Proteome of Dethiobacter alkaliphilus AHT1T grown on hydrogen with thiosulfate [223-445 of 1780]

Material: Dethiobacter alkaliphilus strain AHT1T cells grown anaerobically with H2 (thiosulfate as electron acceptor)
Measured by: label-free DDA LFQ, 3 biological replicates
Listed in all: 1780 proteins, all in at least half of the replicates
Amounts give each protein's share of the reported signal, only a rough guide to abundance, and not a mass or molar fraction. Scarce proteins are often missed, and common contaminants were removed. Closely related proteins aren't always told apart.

Rank	Gene or accession	Name	Share (%)	Seen in
223	WP_008516758.1	NADH-quinone oxidoreductase subunit NuoF	0.12	3/3
224	WP_008515306.1	histidine triad nucleotide-binding protein	0.12	3/3
225	WP_008516579.1	acetyl-CoA C-acetyltransferase	0.12	3/3
226	WP_008516607.1	50S ribosomal protein L31	0.12	3/3
227	WP_008513740.1	tetratricopeptide repeat protein	0.12	3/3
228	WP_008519127.1	3-hydroxybutyryl-CoA dehydrogenase	0.12	3/3
229	WP_008516203.1	NapC/NirT family cytochrome c	0.12	3/3
230	WP_164473698.1	translation initiation factor IF-3	0.12	3/3
231	WP_008517455.1	peptidylprolyl isomerase	0.12	3/3
232	WP_008517883.1	hypoxanthine phosphoribosyltransferase	0.12	3/3
233	WP_008517207.1	ACT domain-containing protein	0.12	3/3
234	WP_040379185.1	Glu/Leu/Phe/Val dehydrogenase	0.12	3/3
235	WP_083798713.1	formate dehydrogenase subunit alpha	0.12	3/3
236	WP_008513726.1	ferritin family protein	0.11	3/3
237	WP_008517328.1	oxaloacetate decarboxylase subunit alpha	0.11	3/3
238	WP_008516456.1	hypothetical protein	0.11	3/3
239	WP_243441129.1	ribonuclease Y	0.11	3/3
240	WP_008516613.1	class II fructose-1,6-bisphosphate aldolase	0.11	3/3
241	WP_008518376.1	epoxyqueuosine reductase	0.11	3/3
242	WP_008518067.1	pyruvate flavodoxin/ferredoxin oxidoreductase	0.11	3/3
243	WP_008518097.1	methionine--tRNA ligase	0.11	3/3
244	WP_008516765.1	sigma 54-interacting transcriptional regulator	0.11	3/3
245	WP_008516604.1	peptide chain release factor 1	0.11	3/3
246	WP_008514231.1	methyl-accepting chemotaxis protein	0.11	3/3
247	WP_008515655.1	AAA family ATPase	0.11	3/3
248	WP_008517769.1	transcription termination factor NusA	0.11	3/3
249	WP_008518468.1	transcription elongation factor GreA	0.11	3/3
250	WP_008518034.1	YajQ family cyclic di-GMP-binding protein	0.11	3/3
251	WP_008517453.1	Ig-like domain-containing protein	0.11	3/3
252	WP_008514129.1	YlbF family regulator	0.11	3/3
253	WP_008517387.1	30S ribosomal protein S18	0.11	3/3
254	WP_008515750.1	sodium-translocating pyrophosphatase	0.11	3/3
255	WP_008516403.1	DUF3786 domain-containing protein	0.11	3/3
256	WP_008518440.1	TrpB-like pyridoxal phosphate-dependent enzyme	0.11	3/3
257	WP_008515956.1	cobalamin-binding protein	0.11	3/3
258	WP_008516018.1	cell division protein FtsA	0.11	3/3
259	WP_008513789.1	DUF4198 domain-containing protein	0.11	3/3
260	WP_008516622.1	CTP synthase	0.11	3/3
261	WP_161598025.1	V-type ATP synthase subunit I	0.11	3/3
262	WP_008518179.1	chemotaxis protein CheA	0.11	3/3
263	WP_008516003.1	anaerobic ribonucleoside-triphosphate reductase	0.11	3/3
264	WP_008517580.1	4Fe-4S dicluster domain-containing protein	0.11	3/3
265	WP_008519157.1	B12 lower ligand biosynthesis ThiC-like protein BzaB	0.11	3/3
266	WP_008516220.1	Lrp/AsnC family transcriptional regulator	0.11	3/3
267	WP_008516356.1	50S ribosomal protein L33	0.11	3/3
268	WP_008516354.1	transcription termination/antitermination protein NusG	0.11	3/3
269	WP_008516754.1	proline--tRNA ligase	0.11	3/3
270	WP_008515886.1	desulfoferrodoxin	0.11	3/3
271	WP_008515521.1	endopeptidase La	0.1	3/3
272	WP_040378534.1	ATP-dependent Clp protease ATP-binding subunit	0.1	3/3
273	WP_008517025.1	30S ribosomal protein S16	0.1	3/3
274	WP_008515284.1	DUF881 domain-containing protein	0.1	3/3
275	WP_008516755.1	DUF362 domain-containing protein	0.1	3/3
276	WP_008516183.1	hypothetical protein	0.1	3/3
277	WP_008516906.1	CBS and ACT domain-containing protein	0.1	3/3
278	WP_008513677.1	RNA polymerase sigma factor RpoD	0.1	3/3
279	WP_008518043.1	ammonia-forming cytochrome c nitrite reductase subunit c552	0.1	2/3
280	WP_008513731.1	rubrerythrin	0.1	3/3
281	WP_008517657.1	DUF370 domain-containing protein	0.1	3/3
282	WP_008517570.1	CoB--CoM heterodisulfide reductase iron-sulfur subunit B family protein	0.099	3/3
283	WP_008513960.1	ABC transporter ATP-binding protein	0.099	3/3
284	WP_008514974.1	NADPH-dependent glutamate synthase	0.098	3/3
285	WP_008517093.1	3-methyl-2-oxobutanoate hydroxymethyltransferase	0.098	3/3
286	WP_008515229.1	SCP2 sterol-binding domain-containing protein	0.098	3/3
287	WP_008517189.1	S-methyl-5-thioadenosine phosphorylase	0.097	3/3
288	WP_008517688.1	bifunctional 3,4-dihydroxy-2-butanone-4-phosphate synthase/GTP cyclohydrolase II	0.097	3/3
289	WP_008519293.1	thioredoxin-disulfide reductase	0.097	3/3
290	WP_008517910.1	ATP-dependent zinc metalloprotease FtsH	0.097	3/3
291	WP_008518758.1	arginine--tRNA ligase	0.096	3/3
292	WP_040378481.1	C-GCAxxG-C-C family protein	0.096	3/3
293	WP_008515339.1	30S ribosomal protein S20	0.096	3/3
294	WP_008517333.1	DNA gyrase subunit A	0.096	3/3
295	WP_008514217.1	molecular chaperone DnaK	0.095	3/3
296	WP_008514267.1	hypothetical protein	0.093	3/3
297	WP_008516083.1	4Fe-4S binding protein	0.093	3/3
298	WP_008515651.1	MoxR family ATPase	0.093	3/3
299	WP_008517480.1	rubrerythrin family protein	0.093	3/3
300	WP_008516783.1	argininosuccinate synthase	0.093	3/3
301	WP_008516114.1	protein translocase subunit SecDF	0.093	3/3
302	WP_008518122.1	ATP-binding protein	0.092	3/3
303	WP_008516372.1	4-hydroxy-tetrahydrodipicolinate reductase	0.092	3/3
304	WP_008516918.1	flavodoxin family protein	0.092	3/3
305	WP_008516159.1	SoxR reducing system RseC family protein	0.091	3/3
306	WP_008516788.1	nickel-dependent lactate racemase	0.091	3/3
307	WP_008518177.1	response regulator	0.091	3/3
308	WP_008516749.1	hypothetical protein	0.091	3/3
309	WP_008513721.1	ATP-dependent chaperone ClpB	0.091	3/3
310	WP_040379331.1	pyruvate, phosphate dikinase	0.089	3/3
311	WP_008517395.1	adenylosuccinate synthase	0.089	3/3
312	WP_050780826.1	ribose-phosphate pyrophosphokinase	0.089	3/3
313	WP_008517779.1	30S ribosome-binding factor RbfA	0.089	3/3
314	WP_008517341.1	DNA replication/repair protein RecF	0.089	3/3
315	WP_008514134.1	CBS domain-containing protein	0.089	3/3
316	WP_008515607.1	ASKHA domain-containing protein	0.087	3/3
317	WP_008516896.1	DUF1015 domain-containing protein	0.087	3/3
318	WP_008516736.1	FAD-dependent oxidoreductase	0.087	3/3
319	WP_008517416.1	trypsin-like peptidase domain-containing protein	0.086	3/3
320	WP_008514174.1	phenylacetate--CoA ligase	0.086	3/3
321	WP_008519037.1	superoxide dismutase	0.086	3/3
322	WP_008517574.1	CoB--CoM heterodisulfide reductase iron-sulfur subunit A family protein	0.086	3/3
323	WP_008515037.1	type IV pilus assembly protein PilM	0.086	3/3
324	WP_008516154.1	aspartate-semialdehyde dehydrogenase	0.085	3/3
325	WP_008515007.1	elongation factor P	0.085	3/3
326	WP_008517705.1	glycine betaine/L-proline ABC transporter ATP-binding protein	0.085	3/3
327	WP_008516187.1	hypothetical protein	0.084	3/3
328	WP_008517196.1	polyamine aminopropyltransferase	0.084	3/3
329	WP_008517134.1	AMP-binding protein	0.084	3/3
330	WP_008515219.1	acetyl-CoA C-acetyltransferase	0.084	3/3
331	WP_008514768.1	diguanylate cyclase	0.083	3/3
332	WP_008516558.1	hypothetical protein	0.083	3/3
333	WP_008517581.1	FAD/NAD(P)-binding protein	0.083	3/3
334	WP_008519204.1	efflux RND transporter periplasmic adaptor subunit	0.083	3/3
335	WP_008517026.1	KH domain-containing protein	0.082	3/3
336	WP_008517154.1	glutamate-5-semialdehyde dehydrogenase	0.082	3/3
337	WP_008516768.1	succinate--CoA ligase subunit alpha	0.081	3/3
338	WP_008518181.1	methyl-accepting chemotaxis protein	0.081	3/3
339	WP_008518358.1	DUF4164 family protein	0.081	3/3
340	WP_008515455.1	50S ribosomal protein L21	0.08	3/3
341	WP_008515575.1	response regulator transcription factor	0.08	3/3
342	WP_008518167.1	phenylacetate--CoA ligase	0.08	3/3
343	WP_008516756.1	5-formyltetrahydrofolate cyclo-ligase	0.08	3/3
344	WP_008515523.1	ATP-dependent Clp protease ATP-binding subunit ClpX	0.079	3/3
345	WP_008516824.1	phosphoribosylformylglycinamidine synthase subunit PurL	0.079	3/3
346	WP_008514414.1	DUF1858 domain-containing protein	0.079	3/3
347	WP_008514876.1	CbiX/SirB N-terminal domain-containing protein	0.078	3/3
348	WP_008515217.1	3-hydroxybutyryl-CoA dehydrogenase	0.078	3/3
349	WP_008515438.1	ribosome silencing factor	0.077	3/3
350	WP_008516586.1	serine hydroxymethyltransferase	0.077	3/3
351	WP_008517336.1	DNA topoisomerase (ATP-hydrolyzing) subunit B	0.077	3/3
352	WP_008515839.1	3-isopropylmalate dehydratase large subunit	0.077	3/3
353	WP_008516780.1	ornithine carbamoyltransferase	0.076	3/3
354	WP_008515470.1	cell division topological specificity factor MinE	0.076	3/3
355	WP_008517747.1	UMP kinase	0.076	3/3
356	WP_008513669.1	response regulator transcription factor	0.075	3/3
357	WP_243441145.1	methyl-accepting chemotaxis protein	0.075	3/3
358	WP_008518333.1	phenylalanine--tRNA ligase subunit beta	0.075	3/3
359	WP_008516820.1	phosphoribosylformylglycinamidine synthase subunit PurS	0.075	3/3
360	WP_161598028.1	DUF2847 family protein	0.075	3/3
361	WP_008518554.1	Asp-tRNA(Asn)/Glu-tRNA(Gln) amidotransferase subunit GatB	0.074	3/3
362	WP_008518041.1	acyl-CoA dehydrogenase	0.074	3/3
363	WP_008516305.1	type Z 30S ribosomal protein S14	0.074	3/3
364	WP_008518184.1	chemotaxis protein CheW	0.074	3/3
365	WP_008514127.1	Fe-S cluster assembly scaffold protein NifU	0.074	3/3
366	WP_040379149.1	threonine--tRNA ligase	0.074	3/3
367	WP_008518527.1	diaminopimelate dehydrogenase	0.073	3/3
368	WP_008514199.1	inorganic diphosphatase	0.073	3/3
369	WP_008517158.1	pyrroline-5-carboxylate reductase	0.072	3/3
370	WP_008515220.1	enoyl-CoA hydratase-related protein	0.072	3/3
371	WP_008516292.1	50S ribosomal protein L15	0.072	3/3
372	WP_008516054.1	aspartate--tRNA ligase	0.072	3/3
373	WP_008517323.1	dihydroxy-acid dehydratase	0.071	3/3
374	WP_040379177.1	DUF2007 domain-containing protein	0.071	3/3
375	WP_008519236.1	cytidine deaminase	0.071	3/3
376	WP_008519125.1	short-chain-enoyl-CoA hydratase	0.07	3/3
377	WP_008515748.1	phosphopyruvate hydratase	0.07	3/3
378	WP_008515645.1	hypothetical protein	0.07	3/3
379	WP_008517736.1	ATP-dependent protease ATPase subunit HslU	0.07	3/3
380	WP_008516382.1	coenzyme F420-0:L-glutamate ligase	0.069	3/3
381	WP_008519129.1	acetyl-CoA C-acetyltransferase	0.069	3/3
382	WP_008517503.1	acetate--CoA ligase family protein	0.069	3/3
383	WP_008516520.1	phosphoenolpyruvate mutase	0.068	3/3
384	WP_008514126.1	cysteine desulfurase NifS	0.068	3/3
385	WP_008517295.1	GerMN domain-containing protein	0.067	3/3
386	WP_008514784.1	O-acetyl-ADP-ribose deacetylase	0.067	3/3
387	WP_008515221.1	acyl-CoA dehydrogenase family protein	0.067	3/3
388	WP_008518121.1	nicotinate phosphoribosyltransferase	0.067	3/3
389	WP_143753411.1	LL-diaminopimelate aminotransferase	0.067	3/3
390	WP_008515182.1	DegV family protein	0.067	3/3
391	WP_008516179.1	ABC transporter substrate-binding protein	0.066	3/3
392	WP_008514897.1	cobalamin-binding protein	0.066	3/3
393	WP_008518129.1	nucleotidyltransferase family protein	0.066	3/3
394	WP_008518447.1	gamma carbonic anhydrase family protein	0.065	3/3
395	WP_243441154.1	NADH-quinone oxidoreductase subunit NuoE	0.065	3/3
396	WP_008517613.1	glutamate--tRNA ligase	0.065	3/3
397	WP_008515325.1	nucleotide exchange factor GrpE	0.065	3/3
398	WP_008518556.1	Asp-tRNA(Asn)/Glu-tRNA(Gln) amidotransferase subunit GatA	0.065	3/3
399	WP_008517043.1	GatB/YqeY domain-containing protein	0.065	3/3
400	WP_008518559.1	Asp-tRNA(Asn)/Glu-tRNA(Gln) amidotransferase subunit GatC	0.065	3/3
401	WP_008514988.1	Asp23/Gls24 family envelope stress response protein	0.064	3/3
402	WP_008518470.1	lysine--tRNA ligase	0.064	3/3
403	WP_008518344.1	50S ribosomal protein L20	0.064	3/3
404	WP_008516369.1	phosphoglucomutase/phosphomannomutase family protein	0.064	3/3
405	WP_008514120.1	response regulator transcription factor	0.063	3/3
406	WP_008519005.1	CpaF family protein	0.063	3/3
407	WP_008519156.1	phosphomethylpyrimidine synthase ThiC	0.063	3/3
408	WP_008515650.1	NAD(P)/FAD-dependent oxidoreductase	0.063	3/3
409	WP_243441155.1	methylmalonyl-CoA epimerase	0.063	3/3
410	WP_008517986.1	zinc ABC transporter substrate-binding protein	0.063	3/3
411	WP_008517006.1	beta-ketoacyl-ACP synthase II	0.062	3/3
412	WP_008517097.1	aspartate 1-decarboxylase	0.062	3/3
413	WP_008518133.1	bifunctional UDP-N-acetylglucosamine diphosphorylase/glucosamine-1-phosphate N-acetyltransferase GlmU	0.062	3/3
414	WP_008516746.1	insulinase family protein	0.062	3/3
415	WP_008517152.1	homocitrate synthase	0.062	3/3
416	WP_008517576.1	hydrogenase iron-sulfur subunit	0.061	3/3
417	WP_008515480.1	rod shape-determining protein	0.061	3/3
418	WP_008517669.1	peptide deformylase	0.061	3/3
419	WP_008515375.1	leucine--tRNA ligase	0.061	3/3
420	WP_008516108.1	single-stranded-DNA-specific exonuclease RecJ	0.06	3/3
421	WP_008514692.1	response regulator transcription factor	0.06	3/3
422	WP_008516025.1	UDP-N-acetylmuramate dehydrogenase	0.06	3/3
423	WP_008515449.1	Spo0B domain-containing protein	0.06	3/3
424	WP_008514269.1	spore coat protein	0.06	3/3
425	WP_008516157.1	diaminopimelate decarboxylase	0.059	3/3
426	WP_008516074.1	MoaD/ThiS family protein	0.059	3/3
427	WP_008517660.1	DNA-directed RNA polymerase subunit omega	0.059	3/3
428	WP_243441140.1	hydrogenase iron-sulfur subunit	0.059	3/3
429	WP_008515702.1	2-oxoacid:acceptor oxidoreductase subunit alpha	0.059	3/3
430	WP_040378355.1	recombinase RecA	0.058	3/3
431	WP_008513897.1	tyrosine--tRNA ligase	0.058	3/3
432	WP_008518054.1	YbaB/EbfC family nucleoid-associated protein	0.058	3/3
433	WP_008514586.1	redoxin domain-containing protein	0.058	3/3
434	WP_008518700.1	imidazole glycerol phosphate synthase cyclase subunit	0.058	3/3
435	WP_008514940.1	NUDIX hydrolase	0.058	3/3
436	WP_008516866.1	ATP-binding protein	0.057	3/3
437	WP_008516745.1	insulinase family protein	0.057	3/3
438	WP_040378977.1	long-chain fatty acid--CoA ligase	0.057	3/3
439	WP_008514510.1	type I glutamate--ammonia ligase	0.057	3/3
440	WP_161598013.1	phosphopentomutase	0.057	3/3
441	WP_008514645.1	DUF5667 domain-containing protein	0.056	3/3
442	WP_008519247.1	glycine--tRNA ligase subunit beta	0.056	3/3
443	WP_008514553.1	secondary thiamine-phosphate synthase enzyme YjbQ	0.056	3/3
444	WP_008516588.1	ribose 5-phosphate isomerase B	0.055	3/3
445	WP_008517885.1	universal stress protein	0.055	3/3